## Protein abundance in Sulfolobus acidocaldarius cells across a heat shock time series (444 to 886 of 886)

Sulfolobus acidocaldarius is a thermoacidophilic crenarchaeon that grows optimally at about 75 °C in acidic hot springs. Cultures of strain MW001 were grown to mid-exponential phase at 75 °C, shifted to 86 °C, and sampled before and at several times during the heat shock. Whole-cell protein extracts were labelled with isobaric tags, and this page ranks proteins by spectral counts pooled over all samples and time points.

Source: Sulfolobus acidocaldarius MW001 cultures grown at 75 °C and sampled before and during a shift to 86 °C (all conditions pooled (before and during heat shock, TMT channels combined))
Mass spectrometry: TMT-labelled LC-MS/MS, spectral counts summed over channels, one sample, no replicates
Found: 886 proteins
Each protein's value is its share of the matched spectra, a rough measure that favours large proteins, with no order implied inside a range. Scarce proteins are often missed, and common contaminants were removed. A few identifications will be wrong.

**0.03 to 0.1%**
acsA – Acetyl-coenzyme A synthetase
acyP – Acylphosphatase
amaB – N-carbamoyl-L-amino acid amidohydrolase
appC – Oligopeptide transport system permease protein
argE – Acetylornithine deacetylase
argX – Glutamate--LysW ligase ArgX
carA – Carbamoyl phosphate synthase small chain
cbiT – Probable cobalt-precorrin-6B C(15)-methyltransferase (decarboxylating)
cbiX – Sirohydrochlorin cobaltochelatase
cdc6-2 – ORC1-type DNA replication protein 2
coxL – Carbon monoxide dehydrogenase large chain
dcd – dCTP deaminase
dys – Probable deoxyhypusine synthase
ef1b – Elongation factor 1-beta
eif1a – Translation initiation factor 1A
fen – Flap endonuclease 1
ftsY – Signal recognition particle receptor FtsY
gcvH1 – Probable glycine cleavage system H protein 1
gcvP – Glycine dehydrogenase
gcvPA – Probable glycine dehydrogenase (decarboxylating) subunit 1
hemL – Glutamate-1-semialdehyde 2,1-aminomutase
hisG – ATP phosphoribosyltransferase
kdgK – 2-keto-3-deoxygluconate kinase
lig – DNA ligase
lpdV – Dihydrolipoamide dehydrogenase
map – Methionine aminopeptidase
moaB – Molybdopterin-binding domain protein
moaC – Probable cyclic pyranopterin monophosphate synthase
mre11 – DNA double-strand break repair protein Mre11
mtaP – 5'-methylthioadenosine phosphorylase
mtnP – S-methyl-5'-thioadenosine phosphorylase
paaD – Phenylacetic acid degradation protein
panB – 3-methyl-2-oxobutanoate hydroxymethyltransferase
pcn2 – DNA polymerase sliding clamp 2
pfdA – Prefoldin subunit alpha
pina – Holliday junction branch migration ATPase PINA
prf1 – Peptide chain release factor subunit 1
psmB2 – Proteasome subunit beta 2
pte – Parathion hydrolase
purF-1 – Amidophosphoribosyltransferase
purS – Phosphoribosylformylglycinamidine synthase subunit PurS
pycA – Pyruvate carboxylase subunit A
pyrC – Dihydroorotase
pyrI – Aspartate carbamoyltransferase regulatory chain
queC – 7-cyano-7-deazaguanine synthase
rgy1 – Reverse gyrase 1
ribH – 6,7-dimethyl-8-ribityllumazine synthase
ribK – Riboflavin kinase
rpl24e – Large ribosomal subunit protein eL24
rpl30e – Large ribosomal subunit protein eL30
rpl37e – Large ribosomal subunit protein eL37
rpo10 – DNA-directed RNA polymerase subunit Rpo10
rpo4 – DNA-directed RNA polymerase subunit Rpo4
rpo5 – DNA-directed RNA polymerase subunit Rpo5
rpo6 – DNA-directed RNA polymerase subunit Rpo6
rps27e – Small ribosomal subunit protein eS27
rps28e – Small ribosomal subunit protein eS28
Saci_0027 – Conserved protein
Saci_0032 – Conserved protein
Saci_0035 – Conserved Crenarchaeal protein
Saci_0044 – Conserved Archaeal protein
Saci_0079 – Conserved Archaeal protein
Saci_0089 – MEMO1 family protein Saci_0089
Saci_0145 – Thioesterase
Saci_0146 – Conserved protein
Saci_0181 – Pyridine-binding domain transketolase
Saci_0193 – Conserved Crenarchaeal protein
Saci_0198 – Conserved protein
Saci_0199 – Short chain dehydrogenase
Saci_0210 – Conserved protein
Saci_0213 – Histone deacetylase
Saci_0236 – Conserved Archaeal protein
Saci_0238 – Short chain dehydrogenase
Saci_0247 – D-isomer specific 2-hydroxyacid dehydrogenase
Saci_0288 – Conserved CBS domain protein
Saci_0326 – 4Fe-4S binding domain protein
Saci_0335 – Conserved protein
Saci_0336 – Conserved protein
Saci_0337 – Conserved protein
Saci_0351 – Biotin/lipoate A/B protein ligase
Saci_0376 – Conserved protein
Saci_0386 – Conserved protein
Saci_0395 – Methylase
Saci_0402 – Asparaginase
Saci_0410 – Zinc-binding dehydrogenase
Saci_0416 – CBS domain protein
Saci_0422 – Nucleotidyl transferase
Saci_0425 – Gamma-glutamyltranspeptidase
Saci_0426 – Conserved protein
Saci_0432 – Conserved Archaeal membrane protein
Saci_0435 – Conserved Archaeal protein
Saci_0449 – SRSR-binding protein
Saci_0458 – Coenzyme A biosynthesis bifunctional protein CoaBC
Saci_0459 – N-alpha-acetyltransferase
Saci_0543 – Isochorismatase
Saci_0547 – Nicotinate-nucleotide pyrophosphorylase [carboxylating]
Saci_0566 – Hypothetical conserved protein
Saci_0618 – GTPase
Saci_0650 – Conserved Archaeal protein
Saci_0660 – Conserved Archaeal protein
Saci_0672 – RNase L inhibitor-like protein
Saci_0703 – Conserved Archaeal radical SAM superfamily protein
Saci_0727 – Conserved Crenarchaeal protein
Saci_0747 – Conserved Prokaryal protein
Saci_0765 – Conserved Archaeal protein
Saci_0766 – 50S ribosomal protein L40E
Saci_0824 – Conserved Crenarchaeal protein
Saci_0844 – Conserved Archaeal protein
Saci_0846 – Conserved protein
Saci_0857 – Conserved protein
Saci_0884 – Serine/threonine protein phosphatase catalytic subunit
Saci_0887 – Conserved Prokaryal protein
Saci_0891 – UPF0147 protein Saci_0891
Saci_0899 – Conserved protein
Saci_0908 – Universally conserved protein
Saci_0917 – Carbon monoxide dehydrogenase small chain
Saci_0925 – Phosphoribosyltransferase
Saci_0930 – Inositol-1-monophosphatase
Saci_0949 – Conserved Archaeal protein
Saci_0973 – Molybdopterin biosynthesis protein
Saci_0989 – Conserved protein
Saci_0991 – Conserved Archaeal protein
Saci_1011 – Glycosyl transferase
Saci_1014 – Aminotransferase
Saci_1021 – Conserved Crenarchaeal protein
Saci_1023 – Threonine synthase
Saci_1027 – ABC transporter
Saci_1037 – Peptide transport system permease protein
Saci_1050 – Conserved protein
Saci_1063 – Conserved protein
Saci_1071 – Conserved protein
Saci_1120 – Conserved Archaeal protein
Saci_1127 – Amino acid permease
Saci_1156 – Uncharacterized protein
Saci_1157 – Uncharacterized protein
Saci_1188 – Alkyldihydroxyacetonephosphate synthase
Saci_1198 – Glycosyl hydrolase
Saci_1200 – Alpha-amylase
Saci_1205 – Conserved protein
Saci_1212 – Conserved protein
Saci_1223 – Transcriptional regulator Lrs14-like protein
Saci_1224 – Sm domain-containing protein
Saci_1228 – Conserved protein
Saci_1241 – Thioesterase superfamily protein
Saci_1253 – Conserved Crenarchaeal protein
Saci_1259 – Nucleotidyl transferase
Saci_1271 – Conserved protein
Saci_1275 – Translation initiation factor eIF2 alpha
Saci_1308 – Short chain dehydrogenase
Saci_1337 – Conserved protein
Saci_1359 – 3-hydroxy-3-methylglutaryl coenzyme A reductase
Saci_1360 – Conserved Archaeal protein
Saci_1362 – Hydroxymethylglutaryl-CoA synthase
Saci_1366 – Conserved protein
Saci_1379 – Conserved protein
Saci_1385 – Conserved Archaeal protein
Saci_1404 – Conserved protein
Saci_1419 – Inositol-1-phosphate synthase
Saci_1439 – Amylase
Saci_1468 – DNA-binding protein Saci_1468
Saci_1472 – Conserved protein
Saci_1485 – Thioredoxin
Saci_1489 – Conserved Archaeal protein
Saci_1494 – Type II/IV secretion system protein
Saci_1503 – Conserved Crenarchaeal protein
Saci_1506 – Conserved membrane protein
Saci_1517 – Conserved protein
Saci_1536 – ABC transporter
Saci_1539 – Conserved Crenarchaeal protein
Saci_1554 – 30S ribosomal protein S26E
Saci_1564 – Conserved protein
Saci_1585 – Conserved Archaeal protein
Saci_1587 – Conserved Archaeal protein, similar to rpoM
Saci_1588 – Transcriptional regulator
Saci_1606 – tRNA binding domain protein
Saci_1615 – Conserved protein
Saci_1629 – Conserved protein
Saci_1642 – Threonylcarbamoyl-AMP synthase
Saci_1644 – NADH:ubiquinone oxidoreductase, B subunit
Saci_1649 – Conserved protein
Saci_1654 – Conserved Archaeal protein
Saci_1666 – Conserved Archaeal protein
Saci_1670 – Transcriptional regulator MarR family
Saci_1674 – Uncharacterized protein Saci_1674
Saci_1691 – Microsomal dipeptidase
Saci_1694 – Kinase
Saci_1701 – Conserved protein
Saci_1702 – Pyridine nucleotide-disulphide oxidoreductase
Saci_1703 – Nucleotidyl transferase
Saci_1705 – dTDP-4-dehydrorhamnose reductase
Saci_1712 – Conserved protein
Saci_1724 – Trypsin-like serine protease
Saci_1726 – CoA-transferase family III
Saci_1728 – Nonspecific lipid-transfer protein
Saci_1739 – Conserved protein
Saci_1743 – Thiamine pyrophosphate enzyme
Saci_1792 – Short chain dehydrogenase
Saci_1807 – Conserved Archaeal protein
Saci_1814 – Carboxymuconolactone decarboxylase
Saci_1834 – Conserved Archaeal protein
Saci_1842 – Conserved Crenarchaeal protein
Saci_1872 – Putative ATP-dependent helicase
Saci_1873 – Type I-D CRISPR-associated protein Csc1
Saci_1885 – Alkyldihydroxyacetonephosphate synthase
Saci_1893 – CRISPR type III-associated protein domain-containing protein
Saci_1921 – Glycos_transf_1 domain-containing protein
Saci_1938 – Aldehyde dehydrogenase
Saci_2026 – Conserved TPR domain protein
Saci_2110 – Sugar transporter
Saci_2119 – Uncharacterized protein
Saci_2128 – Peptidase
Saci_2130 – Oxidoreductase
Saci_2135 – DNA repair ATPase
Saci_2152 – Conserved formamidase/acetamidase
Saci_2160 – Conserved protein
Saci_2171 – Uncharacterized protein
Saci_2185 – Conserved Archaeal protein
Saci_2196 – Mandelate racemase
Saci_2217 – Acyl-CoA dehydrogenase
Saci_2219 – SCP2 domain-containing protein
Saci_2230 – Conserved protein
Saci_2246 – Carbon monoxide dehydrogenase
Saci_2247 – Carbon monoxide dehydrogenase large chain
Saci_2261 – Conserved Archaeal Rieske domain protein
Saci_2282 – Transporter protein
Saci_2283 – Transcriptional regulator TenA family
Saci_2292 – Conserved protein
Saci_2293 – 4-hydroxyphenylacetate degradation bifunctionali somerase/decarboxylase
Saci_2332 – SPFH domain/Band 7 protein
Saci_2342 – NADH-quinone oxidoreductase
Saci_2345 – NADH dehydrogenase I chain C
Saci_2372 – Ornithine cyclodeaminase/mu-crystallin
sat – Sulfate adenylyltransferase
secY – Protein translocase subunit SecY
soxC – Cytochrome b
srp54 – Signal recognition particle 54 kDa protein
thyX – Flavin-dependent thymidylate synthase
treH1 – Trehalase 1
treH2 – Trehalase 2
trmJ – tRNA (cytidine-2'-O-)-methyltransferase TrmJ
upp – Uracil phosphoribosyltransferase
xylE – Catechol 2,3-dioxygenase

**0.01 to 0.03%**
aroC – Chorismate synthase
cca – CCA-adding enzyme
cutC – Glyceraldehyde dehydrogenase small chain
cysM – Cysteine synthase B
egsA – Glycerol-1-phosphate dehydrogenase [NAD(P)+]
eif2b – Translation initiation factor 2 subunit beta
fadD – Long-chain-fatty-acid-CoA ligase
fau-1 – Probable ribonuclease FAU-1
fni – Isopentenyl-diphosphate delta-isomerase
gcvH2 – Probable glycine cleavage system H protein 2
glcD – Glycolate oxidase subunit
glmS – Glutamine--fructose-6-phosphate aminotransferase [isomerizing]
guaAA – GMP synthase [glutamine-hydrolyzing] subunit A
hdh – Homoserine dehydrogenase
hdrB – Heterodisulfide reductase B
hel308 – ATP-dependent DNA helicase Hel308
hisB – Imidazoleglycerol-phosphate dehydratase
hisD – Histidinol dehydrogenase
hisH – Imidazole glycerol phosphate synthase subunit HisH
mvd – Diphosphomevalonate decarboxylase
nac – Nascent polypeptide-associated complex protein
ndhA – NADH-plastoquinone oxidoreductase chain 1
nqo12 – Membrane linked NADH-ubiquinone oxidoreductase
nudF – ADP-ribose pyrophosphatase
nurA – DNA double-strand break repair nuclease NurA
paaX – Phenylacetic acid degradation operon negative regulatory protein
porA – Pyruvate synthase alpha chain
purK – N5-carboxyaminoimidazole ribonucleotide synthase
pyrH – Uridylate kinase
rbsK – Ribokinase
rpl37ae – 50S ribosomal protein L37Ae
rpl39e – Large ribosomal subunit protein eL39
rpo11 – DNA-directed RNA polymerase subunit Rpo11
rpo12 – DNA-directed RNA polymerase subunit Rpo12
rpo8 – DNA-directed RNA polymerase subunit Rpo8
rps27ae – Small ribosomal subunit protein eS31
Saci_0038 – Conserved protein
Saci_0039 – Probable inosine/xanthosine triphosphatase
Saci_0043 – Phosphoglycerate mutase
Saci_0045 – Conserved protein
Saci_0062 – Methylmalonyl-CoA mutase C-terminal domain/subunit
Saci_0078 – Conserved Archaeal protein
Saci_0123 – Conserved protein
Saci_0162 – Dihydrodipicolinate synthetase
Saci_0180 – Thiamine diphosphate-binding domain transketolase
Saci_0228 – Conserved protein
Saci_0248 – Conserved Archaeal protein
Saci_0261 – Conserved protein
Saci_0264 – Conserved protein
Saci_0266 – Conserved Archaeal protein
Saci_0271 – Conserved protein
Saci_0279 – Conserved Archaeal protein
Saci_0293 – Ferredoxin-like protein
Saci_0300 – Nicotinamide-nucleotide adenylyltransferase 1
Saci_0303 – Conserved MIase like protein
Saci_0305 – Selenium-binding protein
Saci_0340 – Conserved protein
Saci_0355 – Conserved protein
Saci_0379 – Conserved Archaeal protein
Saci_0383 – Permease
Saci_0387 – SelT/SelW/SelH family protein
Saci_0389 – ABC transporter
Saci_0390 – Conserved protein
Saci_0399 – Precorrin-8X methylmutase
Saci_0431 – Conserved protein
Saci_0479 – MarR family transcriptional regulator
Saci_0489 – Conserved conjugative plasmid protein
Saci_0510 – Conserved conjugative plasmid protein
Saci_0512 – Conserved conjugative plasmid protein
Saci_0553 – Carbohydrate kinase
Saci_0560 – Conserved Archaeal protein
Saci_0602 – Haloacid dehalogenase-like hydrolase
Saci_0619 – Nucleotidyl transferase
Saci_0687 – Conserved Crenarchaeal protein
Saci_0701 – Conserved Archaeal protein
Saci_0718 – Conserved Archaeal protein
Saci_0728 – Geranylgeranylglyceryl phosphate synthase
Saci_0759 – Conserved Archaeal protein
Saci_0761 – Epimerase
Saci_0774 – Conserved protein
Saci_0782 – Conserved Crenarchaeal protein
Saci_0804 – Conserved Crenarchaeal protein
Saci_0821 – Riboflavin synthase
Saci_0850 – Serine/threonine protein kinase
Saci_0865 – Protein translation factor SUI1 homolog
Saci_0900 – Replication and repair minichromosome maintenance protein MCM
Saci_0912 – Conserved protein
Saci_0913 – Conserved protein
Saci_0926 – Conserved thermophile protein
Saci_0934 – Conserved Archaeal protein
Saci_0936 – Conserved protein
Saci_0940 – 2-isopropylmalate synthase
Saci_0954 – Conserved Archaeal protein
Saci_0960 – Conserved protein
Saci_0966 – Conserved Archaeal protein
Saci_0974 – Conserved protein
Saci_0994 – Ribosomal protein S6 modification protein
Saci_0996 – Conserved protein
Saci_1006 – ABC transporter ATP-binding protein
Saci_1010 – Conserved Archaeal protein
Saci_1012 – Conserved protein
Saci_1016 – Conserved protein
Saci_1039 – Uncharacterized protein
Saci_1040 – Uncharacterized protein
Saci_1064 – Hydrolase
Saci_1085 – Conserved Prokaryal protein
Saci_1105 – Esterase/lipase
Saci_1112 – Uncharacterized protein
Saci_1118 – Glycerol-3-phosphate dehydrogenase
Saci_1148 – Conserved Archaeal protein
Saci_1151 – Conserved protein
Saci_1165 – Sugar-binding periplasmic protein
Saci_1183 – Conserved Archaeal membrane protein
Saci_1196 – CBS domain protein
Saci_1207 – Conserved Archaeal protein
Saci_1208 – Conserved protein
Saci_1237 – Conserved Archaeal protein
Saci_1240 – Conserved protein
Saci_1248 – Conserved protein
Saci_1252 – Uncharacterized protein Saci_1252
Saci_1257 – Conserved protein
Saci_1281 – Conserved putative ATP binding protein
Saci_1286 – Conserved Archaeal protein
Saci_1287 – RNA 2',3'-cyclic phosphodiesterase
Saci_1304 – Homocitrate synthase
Saci_1323 – Conserved Crenarchaeal protein
Saci_1333 – Conserved Archaeal protein
Saci_1340 – H/ACA RNA-protein complex protein Gar1
Saci_1348 – 30S ribosomal protein S30E
Saci_1387 – Conserved Archaeal protein
Saci_1399 – Conserved protein
Saci_1400 – Conserved protein
Saci_1478 – Conserved protein
Saci_1486 – Beta-ribofuranosylaminobenzene 5'-phosphate synthase
Saci_1488 – Universally conserved protein
Saci_1540 – Conserved protein
Saci_1546 – Conserved protein
Saci_1590 – Conserved protein
Saci_1591 – Conserved protein
Saci_1600 – Conserved Archaeal protein
Saci_1622 – Conserved Archaeal protein
Saci_1638 – Conserved Archaeal protein
Saci_1639 – Conserved Archaeal protein
Saci_1667 – Conserved Archaeal 4Fe-4S binding domain protein
Saci_1668 – Conserved protein
Saci_1707 – Conserved protein
Saci_1710 – Conserved protein
Saci_1722 – Flavin_Reduct domain-containing protein
Saci_1737 – Conserved protein
Saci_1762 – Binding-protein-dependent transporter
Saci_1778 – Acyl-CoA dehydrogenase
Saci_1805 – Conserved Archaeal membrane protein
Saci_1824 – Conserved Archaeal protein
Saci_1826 – Conserved Archaeal protein
Saci_1837 – Aminotransferase
Saci_1864 – Conserved protein
Saci_1877 – CRISPR_Cas6 domain-containing protein
Saci_1899 – Uncharacterized protein
Saci_1963 – Conserved Archaeal Rieske-type (2Fe-2S) protein
Saci_1967 – Mandelate racemase/muconate lactonizing enzyme
Saci_1969 – Conserved protein
Saci_1974 – Uncharacterized protein
Saci_1989 – Conserved protein
Saci_2035 – Conserved protein
Saci_2056 – Metal-dependent hydrolase
Saci_2137 – Class-III aminotransferase
Saci_2149 – Fumarylacetoacetate (FAA) hydrolase
Saci_2150 – Conserved Archaeal protein
Saci_2167 – Conserved Archaeal HTH DNA binding domain protein
Saci_2177 – Conserved Archaeal protein
Saci_2202 – 5'-adenylylsulfate sulfotransferase 3
Saci_2208 – 3-hydroxybutyryl-CoA dehydrogenase
Saci_2209 – Acetyl-CoA thiolase
Saci_2211 – Medium-chain-fatty-acid-CoA ligase
Saci_2235 – Acyl-CoA synthetase
Saci_2242 – Conserved Archaeal protein
Saci_2243 – Conserved Archaeal protein
Saci_2254 – Aldose reductase
Saci_2274 – Conserved protein
Saci_2277 – Conserved Archaeal membrane protein
Saci_2291 – Conserved Archaeal protein
Saci_2297 – Pirin-related protein
Saci_2299 – Putative pterin-4-alpha-carbinolamine dehydratase
Saci_2318 – Conserved Archaeal membrane protein
Saci_2328 – Conserved protein
Saci_2350 – Conserved protein
Saci_2353 – Conserved Archaeal protein
Saci_2356 – Conserved protein
Saci_2363 – Threonyl-tRNA synthetase
Saci_2366 – Conserved protein
Saci_2368 – Conserved protein
soxM – Quinol oxidase subunit 1/3
spt5 – Transcription elongation factor Spt5
tfs – Transcription factor S
tgtA – tRNA-guanine(15) transglycosylase
thrB – Homoserine kinase
trpD – Anthranilate phosphoribosyltransferase
trpE – Anthranilate synthase component 1
tru – tRNA pseudouridine synthase
xylF – Xylose/arabinose-binding protein XylF
zfx – Zinc-containing ferredoxin